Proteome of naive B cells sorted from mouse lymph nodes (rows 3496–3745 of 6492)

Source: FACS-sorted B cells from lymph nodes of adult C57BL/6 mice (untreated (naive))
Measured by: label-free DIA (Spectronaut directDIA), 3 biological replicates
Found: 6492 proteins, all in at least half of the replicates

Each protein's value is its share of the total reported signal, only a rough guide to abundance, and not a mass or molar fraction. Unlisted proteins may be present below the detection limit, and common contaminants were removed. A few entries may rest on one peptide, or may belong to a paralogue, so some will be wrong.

Nfu1 – NFU1 iron-sulfur cluster scaffold homolog, mitochondrial [Q9QZ23]  13 ppm
Trmt61a – tRNA (adenine(58)-N(1))-methyltransferase catalytic subunit TRMT61A [Q80XC2]  13 ppm
Postn – Periostin [Q62009]  13 ppm
Nsun5 – 28S rRNA (cytosine-C(5))-methyltransferase [Q8K4F6]  13 ppm
Rgs19 – Regulator of G-protein signaling 19 [Q9CX84]  13 ppm
Gtpbp3 – 5-taurinomethyluridine-[tRNA] synthase subunit GTPB3, mitochondrial [Q923K4]  13 ppm
Serpind1 – Heparin cofactor 2 [P49182]  13 ppm
Med17 – Mediator of RNA polymerase II transcription subunit 17 [Q8VCD5]  13 ppm
Psmd10 – 26S proteasome non-ATPase regulatory subunit 10 [Q9Z2X2]  13 ppm
Chp1 – Calcineurin B homologous protein 1 [P61022]  13 ppm
Zbtb2 – Q3V3Zinc finger and BTB domain containing 2 [Q3V3W4]  13 ppm
Akt2 – RAC-beta serine/threonine-protein kinase [Q60823]  13 ppm
Pkn2 – Serine/threonine-protein kinase N2 [Q8BWW9]  13 ppm
Zbtb7a – Zinc finger and BTB domain-containing protein 7A [O88939]  13 ppm
Tec – Tyrosine-protein kinase Tec [P24604]  13 ppm
Snapin – SNARE-associated protein Snapin [Q9Z266]  13 ppm
Bola1 – BolA-like protein 1 [Q9D8S9]  13 ppm
Polr1c – DNA-directed RNA polymerases I and III subunit RPAC1 [P52432]  13 ppm
Rpl22l1 – Ribosomal protein eL22-like 1 [Q9D7S7]  13 ppm
Nxt1 – NTF2-related export protein 1 [Q9QZV9]  13 ppm
Trim59 – Tripartite motif-containing protein 59 [Q922Y2]  13 ppm
Dtd1 – D-aminoacyl-tRNA deacylase 1 [Q9DD18]  13 ppm
Agpat3 – 1-acyl-sn-glycerol-3-phosphate acyltransferase gamma [Q9D517]  13 ppm
Srek1 – Splicing regulatory glutamine/lysine-rich protein 1 [Q8BZX4]  13 ppm
Gosr2 – Golgi SNAP receptor complex member 2 [O35166]  13 ppm
Tacc1 – Transforming acidic coiled-coil-containing protein 1 [Q6Y685]  13 ppm
Tmem11 – Transmembrane protein 11, mitochondrial [Q8BK08]  13 ppm
Wdr73 – Integrator complex assembly factor WDR73 [Q9CWR1]  13 ppm
Lsm12 – Protein LSM12 [Q9D0R8]  13 ppm
Flnc – Filamin-C [Q8VHX6]  13 ppm, seen in 2 of 3
Ptpn7 – Tyrosine-protein phosphatase non-receptor type 7 [Q8BUM3]  13 ppm
Srpk1 – SRSF protein kinase 1 [O70551]  13 ppm
Ppp2r5e – Serine/threonine-protein phosphatase 2A 56 kDa regulatory subunit epsilon isoform [Q61151]  13 ppm
Tox4 – TOX high mobility group box family member 4 [Q8BU11]  13 ppm
Irf2bp1 – Interferon regulatory factor 2-binding protein 1 [Q8R3Y8]  13 ppm
Fcrl1 – Fc receptor-like protein 1 [Q8R4Y0]  13 ppm
Atp5if1 – ATPase inhibitor, mitochondrial [O35143]  13 ppm
Rbm38 – RNA-binding protein 38 [Q62176]  13 ppm
Larp4b – La-related protein 4B [Q6A0A2]  13 ppm
Sfxn2 – Sideroflexin-2 [Q925N2]  13 ppm
Mrps7 – Small ribosomal subunit protein uS7m [Q80X85]  13 ppm
Tsc2 – Tuberin [Q61037]  13 ppm
Ptk2 – Focal adhesion kinase 1 [P34152]  13 ppm, seen in 2 of 3
Relb – Transcription factor RelB [Q04863]  13 ppm
Poc5 – Centrosomal protein POC5 [Q9DBS8]  13 ppm
Rpap1 – RNA polymerase II-associated protein 1 [Q80TE0]  13 ppm
Polr1e – DNA-directed RNA polymerase I subunit RPA49 [Q8K202]  13 ppm
Vps50 – Syndetin [Q8CI71]  13 ppm
Rplp1 – Large ribosomal subunit protein P1 [P47955]  13 ppm
Clcc1 – Chloride channel CLIC-like protein 1 [Q99LI2]  13 ppm
Kmt2b – Histone-lysine N-methyltransferase 2B [O08550]  13 ppm
Eci2 – Enoyl-CoA delta isomerase 2 [Q9WUR2]  13 ppm
Cog2 – Conserved oligomeric Golgi complex subunit 2 [Q921L5]  13 ppm
Slc25a24 – Mitochondrial adenyl nucleotide antiporter SLC25A24 [Q8BMD8]  13 ppm
Dusp3 – Dual specificity protein phosphatase 3 [Q9D7X3]  13 ppm
Ccdc127 – Coiled-coil domain-containing protein 127 [Q3TC33]  13 ppm
Pwwp3a – PWWP domain-containing DNA repair factor 3A [Q6DID5]  13 ppm
Dolpp1 – Dolichyldiphosphatase 1 [Q9JMF7]  13 ppm
Noc4l – Nucleolar complex protein 4 homolog [Q8BHY2]  13 ppm
Gtf3c2 – General transcription factor 3C polypeptide 2 [Q8BL74]  13 ppm
Arb2a – Cotranscriptional regulator ARB2A [Q3TNH5]  13 ppm
Tollip – Toll-interacting protein [Q9QZ06]  13 ppm
Pon2 – Serum paraoxonase/arylesterase 2 [Q62086]  13 ppm
Rmdn1 – Regulator of microtubule dynamics protein 1 [Q9DCV4]  13 ppm
Ppan – Suppressor of SWI4 1 homolog [Q91YU8]  13 ppm
Rab9a – Ras-related protein Rab-9A [Q9R0M6]  13 ppm
Kcmf1 – E3 ubiquitin-protein ligase KCMF1 [Q80UY2]  13 ppm
Zmiz1 – Zinc finger MIZ domain-containing protein 1 [Q6P1E1]  13 ppm
Gpalpp1 – GPALPP motifs-containing protein 1 [Q69ZC8]  13 ppm
Snip1 – Smad nuclear-interacting protein 1 [Q8BIZ6]  13 ppm
Aftph – Aftiphilin [Q80WT5]  13 ppm
Tmx4 – Thioredoxin-related transmembrane protein 4 [Q8C0L0]  13 ppm
Prkca – Protein kinase C alpha type [P20444]  13 ppm
Crot – Peroxisomal carnitine O-octanoyltransferase [Q9DC50]  13 ppm
Nol8 – Nucleolar protein 8 [Q3UHX0]  13 ppm
Brd1 – Bromodomain-containing protein 1 [G5E8P1]  13 ppm
Trabd – TraB domain-containing protein [Q99JY4]  13 ppm
Dennd10 – DENN domain-containing protein 10 [Q9D8N2]  13 ppm
Zhx2 – Zinc fingers and homeoboxes protein 2 [Q8C0C0]  13 ppm
Whr1 – Winged helix repair factor 1 [Q9JHN8]  13 ppm
Lage3 – EKC/KEOPS complex subunit Lage3 [Q9CR70]  13 ppm
Acot7 – Cytosolic acyl coenzyme A thioester hydrolase [Q91V12]  13 ppm
Clptm1l – Lipid scramblase CLPTM1L [Q8BXA5]  13 ppm
Sike1 – Suppressor of IKBKE 1 [Q9CPR7]  13 ppm
Vrk2 – Serine/threonine-protein kinase VRK2 [Q8BN21]  13 ppm
Tor1a – Torsin-1A [Q9ER39]  13 ppm
Usf1 – Upstream stimulatory factor 1 [Q61069]  13 ppm
Mcat – Malonyl-CoA-acyl carrier protein transacylase, mitochondrial [Q8R3F5]  13 ppm
Arl3 – ADP-ribosylation factor-like protein 3 [Q9WUL7]  13 ppm
Rab43 – Ras-related protein Rab-43 [Q8CG50]  12 ppm
Ciz1 – A2CDKN1A interacting zinc finger protein 1 [A2AN61]  12 ppm
Pus10 – tRNA pseudouridine synthase Pus10 [Q9D3U0]  12 ppm
Cd82 – CD82 antigen [P40237]  12 ppm
Mapre2 – Microtubule-associated protein RP/EB family member 2 [Q8R001]  12 ppm
Suv39h1 – Histone-lysine N-methyltransferase SUV39H1 [O54864]  12 ppm
Mrps16 – Small ribosomal subunit protein bS16m [Q9CPX7]  12 ppm
Cbr3 – Carbonyl reductase [NADPH] 3 [Q8K354]  12 ppm, seen in 2 of 3
Znf865 – Zinc finger protein 865 [Q3U3I9]  12 ppm
Stam2 – Signal transducing adapter molecule 2 [O88811]  12 ppm
Bltp3b – Bridge-like lipid transfer protein family member 3B [A2RSJ4]  12 ppm
Acsl3 – Fatty acid CoA ligase Acsl3 [Q9CZW4]  12 ppm
Ciao3 – Cytosolic iron-sulfur assembly component 3 [Q7TMW6]  12 ppm
Ep300 – Histone acetyltransferase p300 [B2RWS6]  12 ppm
Gsr – Glutathione reductase, mitochondrial [P47791]  12 ppm
Bcs1l – Mitochondrial chaperone BCS1 [Q9CZP5]  12 ppm
Lpgat1 – Acyl-CoA:lysophosphatidylglycerol acyltransferase 1 [Q91YX5]  12 ppm
Rnaseh2b – Ribonuclease H2 subunit B [Q80ZV0]  12 ppm
Cyb561a3 – Lysosomal membrane ascorbate-dependent ferrireductase CYB561A3 [Q6P1H1]  12 ppm
Ccdc88c – Protein Daple [Q6VGS5]  12 ppm
Chmp5 – Charged multivesicular body protein 5 [Q9D7S9]  12 ppm
Acsf3 – Malonate--CoA ligase ACSF3, mitochondrial [Q3URE1]  12 ppm
Hltf – Helicase-like transcription factor [Q6PCN7]  12 ppm
Mrpl1 – Large ribosomal subunit protein uL1m [Q99N96]  12 ppm
Mrpl24 – Large ribosomal subunit protein uL24m [Q9CQ06]  12 ppm
Sepsecs – O-phosphoseryl-tRNA(Sec) selenium transferase [Q6P6M7]  12 ppm
Vamp8 – Vesicle-associated membrane protein 8 [O70404]  12 ppm
Nudt2 – Bis(5'-nucleosyl)-tetraphosphatase [asymmetrical] [P56380]  12 ppm
Mast4 – Microtubule-associated serine/threonine-protein kinase 4 [Q811L6]  12 ppm
Oas1a – 2'-5'-oligoadenylate synthase 1A [P11928]  12 ppm
Rsrc2 – Arginine/serine-rich coiled-coil protein 2 [A2RTL5]  12 ppm
Kmt2d – Histone-lysine N-methyltransferase 2D [Q6PDK2]  12 ppm
Cisd3 – CDGSH iron-sulfur domain-containing protein 3, mitochondrial [B1AR13]  12 ppm
Llph – Protein LLP homolog [Q9D945]  12 ppm
Dennd5a – DENN domain-containing protein 5A [Q6PAL8]  12 ppm
Aaas – Aladin [P58742]  12 ppm
Nsdhl – Sterol-4-alpha-carboxylate 3-dehydrogenase, decarboxylating [Q9R1J0]  12 ppm
Nsmce2 – E3 SUMO-protein ligase NSE2 [Q91VT1]  12 ppm
Tapt1 – Transmembrane anterior posterior transformation protein 1 [Q4VBD2]  12 ppm
Gale – UDP-glucose 4-epimerase [Q8R059]  12 ppm
Pole3 – DNA polymerase epsilon subunit 3 [Q9JKP7]  12 ppm
Mtmr2 – Phosphatidylinositol-3,5-bisphosphate 3-phosphatase MTMR2 [Q9Z2D1]  12 ppm
Mrpl41 – Large ribosomal subunit protein mL41 [Q9CQN7]  12 ppm
Arl2 – ADP-ribosylation factor-like protein 2 [Q9D0J4]  12 ppm
Psmf1 – Proteasome inhibitor PI31 subunit [Q8BHL8]  12 ppm
Fbxw11 – F-box/WD repeat-containing protein 11 [Q5SRY7]  12 ppm
Nop53 – Ribosome biogenesis protein NOP53 [Q8BK35]  12 ppm
Prcp – Lysosomal Pro-X carboxypeptidase [Q7TMR0]  12 ppm
Kansl1 – KAT8 regulatory NSL complex subunit 1 [Q80TG1]  12 ppm
Ubl4a – Ubiquitin-like protein 4A [P21126]  12 ppm
Mak16 – Protein MAK16 homolog [Q8BGS0]  12 ppm
Mphosph8 – M-phase phosphoprotein 8 [Q3TYA6]  12 ppm
Sra1 – Steroid receptor RNA activator 1 [Q80VJ2]  12 ppm
Avl9 – Late secretory pathway protein AVL9 homolog [Q80U56]  12 ppm
Ctdspl2 – CTD small phosphatase-like protein 2 [Q8BG15]  12 ppm
Tdrd7 – Tudor domain-containing protein 7 [Q8K1H1]  12 ppm
Casp3 – Caspase-3 [P70677]  12 ppm
Gga3 – ADP-ribosylation factor-binding protein GGA3 [Q8BMI3]  12 ppm
Mmut – Methylmalonyl-CoA mutase, mitochondrial [P16332]  12 ppm
Ubr3 – E3 ubiquitin-protein ligase UBR3 [Q5U430]  12 ppm
Tecpr1 – Tectonin beta-propeller repeat-containing protein 1 [Q80VP0]  12 ppm
Gk – Glycerol kinase [Q64516]  12 ppm
Ddx49 – Probable ATP-dependent RNA helicase DDX49 [Q4FZF3]  12 ppm
Prkaca – cAMP-dependent protein kinase catalytic subunit alpha [P05132]  12 ppm
Dck – Deoxycytidine kinase [P43346]  12 ppm
Ncln – BOS complex subunit NCLN [Q8VCM8]  12 ppm
Trmt112 – Multifunctional methyltransferase subunit TRM112-like protein [Q9DCG9]  12 ppm
Ccdc134 – Coiled-coil domain-containing protein 134 [Q8C7V8]  12 ppm
Myl4 – Myosin light chain 4 [P09541]  12 ppm
Cript – Cysteine-rich PDZ-binding protein [O70333]  12 ppm
Gtf2e1 – General transcription factor IIE subunit 1 [Q9D0D5]  12 ppm
Ddx54 – ATP-dependent RNA helicase DDX54 [Q8K4L0]  12 ppm
Kpna6 – Importin subunit alpha-7 [O35345]  12 ppm
Cep350 – Centrosome-associated protein 350 [E9Q309]  12 ppm
Rtf2 – Replication termination factor 2 [Q99K95]  12 ppm
Poglut1 – Protein O-glucosyltransferase 1 [Q8BYB9]  12 ppm
Meaf6 – Chromatin modification-related protein MEAF6 [Q2VPQ9]  12 ppm
Anapc5 – Anaphase-promoting complex subunit 5 [Q8BTZ4]  12 ppm
Camk1d – Calcium/calmodulin-dependent protein kinase type 1D [Q8BW96]  12 ppm
Q80X32 – UPF0461 protein C5orf24 homolog  12 ppm
Rrp15 – RRP15-like protein [Q9CYX7]  12 ppm
Utp11 – Probable U3 small nucleolar RNA-associated protein 11 [Q9CZJ1]  12 ppm
Ibtk – Inhibitor of Bruton tyrosine kinase [Q6ZPR6]  12 ppm
Reps1 – RalBP1-associated Eps domain-containing protein 1 [O54916]  12 ppm
Arrb2 – Beta-arrestin-2 [Q91YI4]  12 ppm
Ramac – RNA guanine-N7 methyltransferase activating subunit [Q9CQY2]  12 ppm
Borcs6 – BLOC-1-related complex subunit 6 [Q9D6W8]  12 ppm
Dennd4c – DENN domain-containing protein 4C [A6H8H2]  12 ppm
Commd9 – COMM domain-containing protein 9 [Q8K2Q0]  12 ppm
Pip4p1 – Type 1 phosphatidylinositol 4,5-bisphosphate 4-phosphatase [Q3TWL2]  12 ppm
Kif21b – Kinesin-like protein KIF21B [Q9QXL1]  12 ppm
Mki67 – Proliferation marker protein Ki-67 [E9PVX6]  12 ppm
Cyb5r1 – NADH-cytochrome b5 reductase 1 [Q9DB73]  12 ppm
Yars2 – Tyrosine--tRNA ligase, mitochondrial [Q8BYL4]  12 ppm
Isca2 – Iron-sulfur cluster assembly 2 homolog, mitochondrial [Q9DCB8]  12 ppm
Nagk – N-acetyl-D-glucosamine kinase [Q9QZ08]  12 ppm
Maz – Myc-associated zinc finger protein [P56671]  12 ppm
Trappc1 – Trafficking protein particle complex subunit 1 [Q5NCF2]  12 ppm
Ghitm – Growth hormone-inducible transmembrane protein [Q91VC9]  12 ppm
Tbl2 – Transducin beta-like protein 2 [Q9R099]  12 ppm
Impdh1 – Inosine-5'-monophosphate dehydrogenase 1 [P50096]  12 ppm
Vamp4 – Vesicle-associated membrane protein 4 [O70480]  12 ppm
Q8C5K5 – Uncharacterized protein CXorf38 homolog  12 ppm
Sap30l – Histone deacetylase complex subunit SAP30L [Q5SQF8]  12 ppm
Stard5 – StAR-related lipid transfer protein 5 [Q9EPQ7]  12 ppm
Ero1b – ERO1-like protein beta [Q8R2E9]  12 ppm
Ubxn4 – UBX domain-containing protein 4 [Q8VCH8]  12 ppm
Mrps34 – Small ribosomal subunit protein mS34 [Q9JIK9]  12 ppm
Colgalt1 – Procollagen galactosyltransferase 1 [Q8K297]  12 ppm
Acss2 – Acetyl-coenzyme A synthetase, cytoplasmic [Q9QXG4]  11 ppm
Fbln1 – Fibulin-1 [Q08879]  11 ppm
Rbm15b – Putative RNA-binding protein 15B [Q6PHZ5]  11 ppm
Klhl14 – Kelch-like protein 14 [Q69ZK5]  11 ppm
Otud7b – OTU domain-containing protein 7B [B2RUR8]  11 ppm
Setdb2 – Histone-lysine N-methyltransferase SETDB2 [Q8C267]  11 ppm
Polr2k – DNA-directed RNA polymerases I, II, and III subunit RPABC4 [Q63871]  11 ppm
Tubgcp6 – Gamma-tubulin complex component 6 [G5E8P0]  11 ppm
Sdf2 – Stromal cell-derived factor 2 [Q9DCT5]  11 ppm
Marchf5 – E3 ubiquitin-protein ligase MARCHF5 [Q3KNM2]  11 ppm
Map3k1 – Mitogen-activated protein kinase kinase kinase 1 [P53349]  11 ppm
Uchl1 – Ubiquitin carboxyl-terminal hydrolase isozyme L1 [Q9R0P9]  11 ppm
Atpaf1 – ATP synthase mitochondrial F1 complex assembly factor 1 [Q811I0]  11 ppm
Scnm1 – Sodium channel modifier 1 [Q8K136]  11 ppm
Ttc27 – Tetratricopeptide repeat protein 27 [Q8CD92]  11 ppm
Vamp7 – Vesicle-associated membrane protein 7 [P70280]  11 ppm
Atg2a – Autophagy-related protein 2 homolog A [Q6P4T0]  11 ppm
Mrpl19 – Large ribosomal subunit protein bL19m [Q9D338]  11 ppm
Shoc2 – Leucine-rich repeat protein SHOC-2 [O88520]  11 ppm
Tk2 – Thymidine kinase 2, mitochondrial [Q9R088]  11 ppm
Dhx34 – Probable ATP-dependent RNA helicase DHX34 [Q9DBV3]  11 ppm
Cnot6l – CCR4-NOT transcription complex subunit 6-like [Q8VEG6]  11 ppm
Mtfr1l – Mitochondrial fission regulator 1-like [Q9CWE0]  11 ppm
Abr – Active breakpoint cluster region-related protein [Q5SSL4]  11 ppm
Spi1 – Transcription factor PU.1 [P17433]  11 ppm
Mrpl47 – Large ribosomal subunit protein uL29m [Q8K2Y7]  11 ppm
Q8R3Y5 – Uncharacterized protein C19orf47 homolog  11 ppm
Sell – L-selectin [P18337]  11 ppm
Mier1 – Mesoderm induction early response protein 1 [Q5UAK0]  11 ppm
Stx6 – Syntaxin-6 [Q9JKK1]  11 ppm
Senp1 – Sentrin-specific protease 1 [P59110]  11 ppm
Tbcel – Tubulin-specific chaperone cofactor E-like protein [Q8C5W3]  11 ppm
Pptc7 – Protein phosphatase PTC7 homolog [Q6NVE9]  11 ppm
Fbxo7 – F-box only protein 7 [Q3U7U3]  11 ppm
Senp3 – Sentrin-specific protease 3 [Q9EP97]  11 ppm
Dnaaf10 – Dynein axonemal assembly factor 10 [Q8BGF3]  11 ppm
Spice1 – Spindle and centriole-associated protein 1 [Q8C804]  11 ppm
Mapkapk3 – MAP kinase-activated protein kinase 3 [Q3UMW7]  11 ppm
Pars2 – Probable proline--tRNA ligase, mitochondrial [Q8CFI5]  11 ppm
Aim2 – Interferon-inducible protein AIM2 [Q91VJ1]  11 ppm
Rufy3 – Protein RUFY3 [Q9D394]  11 ppm
Ranbp9 – Ran-binding protein 9 [P69566]  11 ppm
Idnk – Probable gluconokinase [Q8R0J8]  11 ppm
Cog7 – Conserved oligomeric Golgi complex subunit 7 [Q3UM29]  11 ppm
Frmd8 – FERM domain-containing protein 8 [Q3UFK8]  11 ppm
Smc4 – Structural maintenance of chromosomes protein 4 [Q8CG47]  11 ppm
Mad2l1 – Mitotic spindle assembly checkpoint protein MAD2A [Q9Z1B5]  11 ppm
Thoc7 – THO complex subunit 7 homolog [Q7TMY4]  11 ppm
Mfge8 – Lactadherin [P21956]  11 ppm
Dis3l – DIS3-like exonuclease 1 [Q8C0S1]  11 ppm
Haus6 – Q6HAUS augmin-like complex, subunit 6 [Q6NV99]  11 ppm
Tssc4 – U5 small nuclear ribonucleoprotein TSSC4 [Q9JHE7]  11 ppm